# Culture supernatant proteome of the mycorrhizal fungus Serendipita vermifera grown in complete medium

Serendipita vermifera is a root-associated fungus of the Serendipitaceae that forms endomycorrhizal partnerships with plants. It was grown in vitro in a control medium with normal nitrogen and phosphate. Proteins released into the culture supernatant were identified by label-free two-dimensional LC-MS/MS and ranked by spectral counts.

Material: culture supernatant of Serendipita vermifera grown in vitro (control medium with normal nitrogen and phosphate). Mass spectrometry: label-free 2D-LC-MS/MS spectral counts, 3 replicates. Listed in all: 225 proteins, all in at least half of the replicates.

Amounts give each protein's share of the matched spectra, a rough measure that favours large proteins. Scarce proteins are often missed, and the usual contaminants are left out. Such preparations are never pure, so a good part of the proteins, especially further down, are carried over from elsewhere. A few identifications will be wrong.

  M408DRAFT_328562 – Ricin B lectin domain-containing protein [95000 ppm]
  M408DRAFT_328496 – Glucoamylase [38000 ppm]
  M408DRAFT_18815 – beta-glucosidase [33000 ppm]
  M408DRAFT_328656 – Probable alpha/beta-glucosidase agdC [19000 ppm]
  M408DRAFT_26567 – Carbohydrate-binding module family 13 protein [17000 ppm]
  M408DRAFT_23834 – GMC oxidoreductase [14000 ppm]
  M408DRAFT_308414 – Uncharacterized protein [14000 ppm]
  M408DRAFT_325950 – mannan endo-1,4-beta-mannosidase [14000 ppm]
  M408DRAFT_14736 – Transcriptional coregulator SSA1 [14000 ppm]
  M408DRAFT_327727 – Laccase [14000 ppm]
  M408DRAFT_67204 – Transaldolase [13000 ppm]
  M408DRAFT_53544 – Lysine-specific metallo-endopeptidase domain-containing protein [13000 ppm]
  M408DRAFT_119217 – Glycoside hydrolase family 32 protein [12000 ppm]
  M408DRAFT_67761 – 5-methyltetrahydropteroyltriglutamate--homocysteine S-methyltransferase [12000 ppm]
  M408DRAFT_14228 – Carboxylesterase type B domain-containing protein [12000 ppm]
  M408DRAFT_202700 – Uncharacterized protein [10000 ppm]
  M408DRAFT_75317 – Glycoside hydrolase family 16 protein [10000 ppm]
  M408DRAFT_18400 – GMC oxidoreductase [10000 ppm]
  M408DRAFT_18364 – Glyceraldehyde-3-phosphate dehydrogenase [10000 ppm]
  M408DRAFT_328170 – Ubiquitin-like domain-containing protein [10000 ppm]
  M408DRAFT_21628 – Peptidase S8/S53 domain-containing protein [9800 ppm]
  M408DRAFT_66885 – galacturonan 1,4-alpha-galacturonidase [9500 ppm]
  M408DRAFT_69877 – Voltage-dependent ion-selective channel [8700 ppm]
  M408DRAFT_192935 – Uncharacterized protein [8700 ppm]
  M408DRAFT_129156 – Ribosome maturation protein SDO1/SBDS N-terminal domain-containing protein [8600 ppm]
  M408DRAFT_332704 – Macrofage activating glycoprotein [8400 ppm]
  M408DRAFT_77965 – Glyoxal oxidase [8300 ppm]
  M408DRAFT_28617 – Glyoxal oxidase [8100 ppm]
  M408DRAFT_325599 – Elongation factor 1-alpha [8100 ppm]
  M408DRAFT_331829 – Uncharacterized protein [8000 ppm]
  M408DRAFT_114310 – Glycoside hydrolase family 16 protein [7700 ppm]
  M408DRAFT_330970 – Laccase [7400 ppm]
  M408DRAFT_329827 – Carbohydrate-binding module family 13 protein [7300 ppm]
  M408DRAFT_291746 – Tyrosinase copper-binding domain-containing protein [7100 ppm]
  M408DRAFT_13686 – ATP-citrate synthase [7100 ppm]
  M408DRAFT_328298 – Glycoside hydrolase family 88 protein [7000 ppm]
  M408DRAFT_331671 – Phosphatidylinositol-specific phospholipase C X domain-containing protein [7000 ppm]
  M408DRAFT_327240 – Glycoside hydrolase family 5 protein [6800 ppm]
  M408DRAFT_187180 – ATP synthase subunit alpha [6500 ppm]
  M408DRAFT_9009 – phosphopyruvate hydratase [6400 ppm]
  M408DRAFT_19768 – ATP synthase subunit beta [6200 ppm]
  M408DRAFT_334128 – Trehalase [6100 ppm]
  M408DRAFT_16846 – chitin deacetylase [6100 ppm]
  M408DRAFT_328467 – glucan endo-1,3-beta-D-glucosidase [6000 ppm]
  M408DRAFT_9533 – Phosphoglycerate mutase family protein [5900 ppm]
  M408DRAFT_15679 – Superoxide dismutase [5800 ppm]
  M408DRAFT_73415 – Glyoxal oxidase [5800 ppm]
  M408DRAFT_200090 – DUF4360 domain-containing protein [5800 ppm]
  M408DRAFT_15942 – Alpha-1,4 glucan phosphorylase [5700 ppm]
  M408DRAFT_66421 – Uncharacterized protein [5600 ppm]
  M408DRAFT_17535 – RRM domain-containing protein [5500 ppm]
  M408DRAFT_92877 – 6-phosphogluconate dehydrogenase, decarboxylating [5400 ppm]
  M408DRAFT_327158 – Thioredoxin domain-containing protein [5400 ppm]
  M408DRAFT_62080 – Uncharacterized protein [5100 ppm]
  M408DRAFT_14883 – Histone H4 [5100 ppm]
  M408DRAFT_24700 – Actin [5000 ppm]
  M408DRAFT_21063 – phosphoglucomutase (alpha-D-glucose-1,6-bisphosphate-dependent) [5000 ppm]
  M408DRAFT_326058 – Thioredoxin domain-containing protein [4900 ppm]
  M408DRAFT_327649 – Carbohydrate-binding module family 50 protein [4800 ppm]
  M408DRAFT_15695 – 60S ribosomal protein L8 [4800 ppm]
  M408DRAFT_327613 – Survival protein SurE-like phosphatase/nucleotidase domain-containing protein [4700 ppm]
  M408DRAFT_76279 – Glucooligosaccharide oxidase [4700 ppm]
  M408DRAFT_202040 – 14-3-3 domain-containing protein [4500 ppm]
  M408DRAFT_25707 – Phosphoglycerate kinase [4500 ppm]
  M408DRAFT_297436 – Peptidase A1 domain-containing protein [4500 ppm]
  M408DRAFT_198508 – Prenylcysteine lyase domain-containing protein [4500 ppm]
  M408DRAFT_21885 – 1,3-beta-glucanosyltransferase [4400 ppm]
  M408DRAFT_247392 – Glyoxal oxidase [4300 ppm]
  M408DRAFT_329508 – Vacuolar protein sorting-associated protein 62 [4300 ppm]
  M408DRAFT_244127 – Phosphatidylglycerol/phosphatidylinositol transfer protein [4200 ppm]
  M408DRAFT_299616 – Cyanovirin-N domain-containing protein [4200 ppm]
  M408DRAFT_283529 – Glyoxal oxidase [4100 ppm]
  M408DRAFT_24274 – coproporphyrinogen oxidase [4000 ppm]
  M408DRAFT_16903 – Malate dehydrogenase [4000 ppm]
  M408DRAFT_76867 – Glycosyltransferase family 4 protein [4000 ppm]
  M408DRAFT_331158 – ADP/ATP translocase [4000 ppm]
  M408DRAFT_330540 – Glycoside hydrolase family 16 protein [4000 ppm]
  M408DRAFT_77715 – Macrofage activating glycoprotein [3900 ppm]
  M408DRAFT_108230 – Uncharacterized protein [3800 ppm]
  M408DRAFT_325708 – Adenosylhomocysteinase [3800 ppm]
  M408DRAFT_281196 – DUF1793-domain-containing protein [3800 ppm]
  M408DRAFT_290573 – GMC oxidoreductase [3500 ppm]
  M408DRAFT_73127 – Peptidase A1 domain-containing protein [3400 ppm]
  M408DRAFT_70506 – Histidine kinase/HSP90-like ATPase domain-containing protein [3300 ppm]
  M408DRAFT_328704 – Protein ROT1 [3200 ppm]
  M408DRAFT_326783 – Uncharacterized protein [3200 ppm]
  M408DRAFT_18639 – mitochondrial processing peptidase [3100 ppm]
  M408DRAFT_7310 – Uncharacterized protein [3100 ppm]
  M408DRAFT_59130 – Uncharacterized protein [3100 ppm]
  M408DRAFT_333473 – Malate dehydrogenase [3100 ppm]
  M408DRAFT_329262 – non-chaperonin molecular chaperone ATPase [3000 ppm]
  M408DRAFT_329982 – transketolase [2900 ppm]
  M408DRAFT_332880 – Uncharacterized protein [2900 ppm]
  M408DRAFT_93800 – Extracellular metalloproteinase [2900 ppm]
  M408DRAFT_328586 – Peptidase S8/S53 domain-containing protein [2800 ppm]
  M408DRAFT_59785 – RlpA-like protein double-psi beta-barrel domain-containing protein [2700 ppm]
  M408DRAFT_332523 – L-dopachrome isomerase [2700 ppm]
  M408DRAFT_14623 – GMC oxidoreductase [2700 ppm]
  M408DRAFT_8060 – Uncharacterized protein [2700 ppm]
  M408DRAFT_151922 – FAD/NAD(P)-binding domain-containing protein [2700 ppm]
  M408DRAFT_6517 – YjgF-like protein [2700 ppm]
  M408DRAFT_105395 – Galactose oxidase [2600 ppm]
  M408DRAFT_90716 – Yeast cell wall synthesis Kre9/Knh1-like N-terminal domain-containing protein [2500 ppm]
  M408DRAFT_311628 – tyrosinase [2500 ppm]
  M408DRAFT_287942 – Elongation factor 2 [2400 ppm]
  M408DRAFT_29556 – Uncharacterized protein [2400 ppm]
  M408DRAFT_332792 – Pyruvate kinase [2400 ppm]
  M408DRAFT_325392 – Hydrophobic surface binding protein [2400 ppm]
  M408DRAFT_17472 – Glutamate dehydrogenase [2300 ppm]
  M408DRAFT_325468 – Copper acquisition factor BIM1-like domain-containing protein [2300 ppm]
  M408DRAFT_326101 – Fatty acid synthase subunit alpha [2300 ppm]
  M408DRAFT_325674 – Glycoside hydrolase family 55 protein [2300 ppm]
  M408DRAFT_17973 – Beta-xylanase [2200 ppm]
  M408DRAFT_236801 – Uncharacterized protein [2200 ppm]
  M408DRAFT_7141 – RING-type domain-containing protein [2100 ppm]
  M408DRAFT_194239 – Large ribosomal subunit protein uL10 [2100 ppm]
  M408DRAFT_74950 – Alginate lyase domain-containing protein [2000 ppm]
  M408DRAFT_330884 – Large ribosomal subunit protein uL18 C-terminal eukaryotes domain-containing protein [2000 ppm]
  M408DRAFT_68108 – Aconitate hydratase, mitochondrial [2000 ppm]
  M408DRAFT_77107 – 1,4-alpha-glucan-branching enzyme [2000 ppm]
  M408DRAFT_333991 – GMC oxidoreductase [2000 ppm]
  M408DRAFT_63487 – Probable quinone oxidoreductase [2000 ppm]
  M408DRAFT_12672 – 60S acidic ribosomal protein P2 [2000 ppm]
  M408DRAFT_6128 – Phytase-like domain-containing protein [1900 ppm]
  M408DRAFT_326939 – Transmembrane protein [1800 ppm]
  M408DRAFT_130212 – Glycoside hydrolase family 16 protein [1800 ppm]
  M408DRAFT_330711 – 40S ribosomal protein S4 [1800 ppm]
  M408DRAFT_327701 – Iron-sulfur cluster biogenesis chaperone, mitochondrial [1800 ppm]
  M408DRAFT_297738 – Hyaluronan/mRNA-binding protein domain-containing protein [1800 ppm]
  M408DRAFT_177621 – Peptidase A1 domain-containing protein [1800 ppm]
  M408DRAFT_265109 – Glycoside hydrolase family 5 protein [1800 ppm]
  RPS1 – Small ribosomal subunit protein eS1 [1800 ppm]
  M408DRAFT_329782 – Profilin [1800 ppm]
  M408DRAFT_78236 – D-lactate dehydratase [1800 ppm]
  M408DRAFT_9163 – UTP--glucose-1-phosphate uridylyltransferase [1700 ppm, seen in 2 of 3]
  M408DRAFT_331362 – Glutamine synthetase [1700 ppm, seen in 2 of 3]
  M408DRAFT_64218 – 60S ribosomal protein L21 [1700 ppm]
  M408DRAFT_236138 – Carbohydrate-binding module family 50 protein [1600 ppm]
  M408DRAFT_331938 – Glucose-6-phosphate isomerase [1600 ppm]
  M408DRAFT_188657 – Histone H2A [1600 ppm]
  M408DRAFT_209796 – Glycoside hydrolase family 16 protein [1600 ppm]
  M408DRAFT_16683 – Glyoxal oxidase [1600 ppm]
  M408DRAFT_329404 – Dipeptidyl peptidase 3 [1600 ppm]
  M408DRAFT_328803 – Tubulin alpha chain [1600 ppm]
  M408DRAFT_129432 – Carbohydrate-binding module family 48 protein [1600 ppm]
  M408DRAFT_127044 – D-lactate dehydrogenase [1600 ppm]
  M408DRAFT_70313 – Small ribosomal subunit protein uS15 N-terminal domain-containing protein [1500 ppm]
  M408DRAFT_57118 – 40S ribosomal protein S3 [1500 ppm, seen in 2 of 3]
  M408DRAFT_328230 – 40S ribosomal protein S18 [1500 ppm]
  M408DRAFT_328112 – Neutral ceramidase [1500 ppm]
  M408DRAFT_332362 – GMC oxidoreductase [1500 ppm]
  M408DRAFT_330220 – Transcriptional coregulator SSA1 [1400 ppm]
  M408DRAFT_334064 – SH3 domain-containing protein [1400 ppm]
  M408DRAFT_330259 – glucan 1,3-beta-glucosidase [1400 ppm]
  M408DRAFT_15368 – Mitochondrial phosphate carrier protein [1400 ppm]
  M408DRAFT_26804 – Large ribosomal subunit protein uL23 N-terminal domain-containing protein [1400 ppm]
  M408DRAFT_67829 – Large ribosomal subunit protein uL6 alpha-beta domain-containing protein [1400 ppm]
  M408DRAFT_16108 – Peptidase S8/S53 domain-containing protein [1300 ppm, seen in 2 of 3]
  M408DRAFT_330541 – Uncharacterized protein [1300 ppm, seen in 2 of 3]
  M408DRAFT_191750 – 40S ribosomal protein S26 [1300 ppm, seen in 2 of 3]
  M408DRAFT_69265 – Histone H2B [1300 ppm, seen in 2 of 3]
  M408DRAFT_166523 – Small ribosomal subunit protein uS10 domain-containing protein [1300 ppm]
  M408DRAFT_328662 – glucan endo-1,3-beta-D-glucosidase [1300 ppm]
  M408DRAFT_327910 – GTP cyclohydrolase N-terminal domain-containing protein [1300 ppm]
  M408DRAFT_332069 – Uncharacterized protein [1300 ppm]
  M408DRAFT_334321 – Uncharacterized protein [1300 ppm]
  M408DRAFT_20832 – Inorganic pyrophosphatase [1200 ppm]
  M408DRAFT_189793 – Protein YOP1 [1200 ppm]
  M408DRAFT_60598 – Pyrroloquinoline quinone-dependent pyranose dehydrogenase beta-propeller domain-containing protein [1200 ppm]
  M408DRAFT_328086 – Peroxidase [1200 ppm]
  M408DRAFT_73006 – 40S ribosomal protein S7 [1200 ppm]
  M408DRAFT_331939 – Guanine nucleotide-binding protein subunit beta-like protein [1200 ppm]
  M408DRAFT_200063 – Secreted protein [1200 ppm]
  M408DRAFT_325319 – Carbohydrate esterase family 16 protein [1200 ppm]
  M408DRAFT_331856 – ATP synthase subunit gamma, mitochondrial [1200 ppm]
  M408DRAFT_97405 – Prohibitin [1200 ppm]
  M408DRAFT_235662 – Glucooligosaccharide oxidase [1200 ppm]
  M408DRAFT_30815 – tyrosinase [1100 ppm, seen in 2 of 3]
  M408DRAFT_220890 – Ferritin-like domain-containing protein [1100 ppm]
  M408DRAFT_87956 – Peptidyl-prolyl cis-trans isomerase [1100 ppm]
  M408DRAFT_333579 – WSC domain-containing protein [1100 ppm]
  M408DRAFT_332772 – lytic cellulose monooxygenase (C4-dehydrogenating) [1100 ppm]
  M408DRAFT_331725 – Cytochrome b-c1 complex subunit 2, mitochondrial [1100 ppm]
  M408DRAFT_326957 – Peptidase S8/S53 domain-containing protein [1100 ppm]
  M408DRAFT_331526 – FAD-binding domain-containing protein [1100 ppm]
  M408DRAFT_76562 – GTP-binding nuclear protein [1100 ppm, seen in 2 of 3]
  M408DRAFT_8882 – Glutamate pyruvate transaminase [1100 ppm, seen in 2 of 3]
  M408DRAFT_149096 – quinol--cytochrome-c reductase [1000 ppm]
  M408DRAFT_82702 – ACB domain-containing protein [1000 ppm]
  M408DRAFT_325806 – Acetyltransferase component of pyruvate dehydrogenase complex [1000 ppm]
  M408DRAFT_325648 – GST N-terminal domain-containing protein [1000 ppm]
  M408DRAFT_37398 – RRM domain-containing protein [980 ppm, seen in 2 of 3]
  M408DRAFT_331163 – Rab GDP dissociation inhibitor [940 ppm, seen in 2 of 3]
  RPS0 – Small ribosomal subunit protein uS2 [940 ppm, seen in 2 of 3]
  M408DRAFT_329255 – HMA domain-containing protein [940 ppm, seen in 2 of 3]
  M408DRAFT_325882 – ATP synthase subunit 4 [900 ppm, seen in 2 of 3]
  M408DRAFT_18263 – Cytochrome b-c1 complex subunit Rieske, mitochondrial [900 ppm, seen in 2 of 3]
  M408DRAFT_66177 – Carboxypeptidase [900 ppm, seen in 2 of 3]
  M408DRAFT_100031 – Cytochrome c domain-containing protein [860 ppm, seen in 2 of 3]
  M408DRAFT_106586 – Heat shock protein 70 [860 ppm, seen in 2 of 3]
  M408DRAFT_309639 – alpha,alpha-trehalose-phosphate synthase (UDP-forming) [860 ppm, seen in 2 of 3]
  M408DRAFT_327857 – V-type proton ATPase subunit a [820 ppm]
  M408DRAFT_325715 – 60S ribosomal protein L11 [820 ppm]
  M408DRAFT_149333 – LsmAD domain-containing protein [820 ppm]
  M408DRAFT_25528 – ATP synthase subunit d, mitochondrial [820 ppm]
  M408DRAFT_132083 – Ribosomal protein L30 ferredoxin-like fold domain-containing protein [820 ppm]
  M408DRAFT_331364 – LD-carboxypeptidase [820 ppm]
  M408DRAFT_324238 – Succinate dehydrogenase [ubiquinone] flavoprotein subunit, mitochondrial [820 ppm]
  M408DRAFT_329560 – Uncharacterized protein [820 ppm]
  M408DRAFT_332625 – ATP-dependent RNA helicase eIF4A [820 ppm]
  M408DRAFT_325905 – Heparinase II/III-like C-terminal domain-containing protein [820 ppm]
  M408DRAFT_27349 – Glycoside hydrolase family 30 protein [820 ppm]
  M408DRAFT_331947 – Argininosuccinate synthase [820 ppm]
  M408DRAFT_333650 – peptidylprolyl isomerase [820 ppm]
  M408DRAFT_75649 – fumarate reductase (NADH) [740 ppm, seen in 2 of 3]
  M408DRAFT_220644 – Uncharacterized protein [740 ppm, seen in 2 of 3]
  M408DRAFT_273376 – S-adenosylmethionine synthase [740 ppm, seen in 2 of 3]
  M408DRAFT_328417 – Ribosomal protein L22 [740 ppm, seen in 2 of 3]
  M408DRAFT_160444 – Uncharacterized protein [740 ppm, seen in 2 of 3]
  M408DRAFT_331974 – WSC domain-containing protein [740 ppm, seen in 2 of 3]
  M408DRAFT_331998 – DUF7721 domain-containing protein [660 ppm, seen in 2 of 3]
  M408DRAFT_18570 – Cytochrome c oxidase subunit 2 [660 ppm, seen in 2 of 3]
  M408DRAFT_30571 – Uncharacterized protein [660 ppm, seen in 2 of 3]
  M408DRAFT_332353 – Nascent polypeptide-associated complex subunit alpha [660 ppm, seen in 2 of 3]
  M408DRAFT_16953 – Uricase [660 ppm, seen in 2 of 3]

The top ranks are dominated by secreted carbohydrate-active enzymes, including glucoamylase, beta-glucosidase, mannanase, glycoside hydrolases of several families and carbohydrate-binding module proteins, alongside laccases, glyoxal oxidases and GMC oxidoreductases typical of fungal lignocellulose-degrading secretomes. Cytoplasmic proteins such as glyceraldehyde-3-phosphate dehydrogenase, elongation factor 1-alpha and ATP synthase subunits are also detected, probably from some hyphal lysis or leakage, so not every protein here is actively secreted.